Cavia porcellus GLS – Glutaminase

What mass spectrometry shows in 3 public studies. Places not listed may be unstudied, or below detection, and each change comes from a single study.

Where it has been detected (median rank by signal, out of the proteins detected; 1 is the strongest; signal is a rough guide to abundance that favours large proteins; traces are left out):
retina — #440 of 6600 (1 study)
cochlea — #680 of 1300 (1 study)
choroid — #2000 of 6700 (1 study)
sclera — #2900 of 6100 (1 study)

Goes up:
left ventricle free wall of guinea pig hearts; aortic constriction plus isoproterenol heart failure vs sham control: 1.7x (n=4)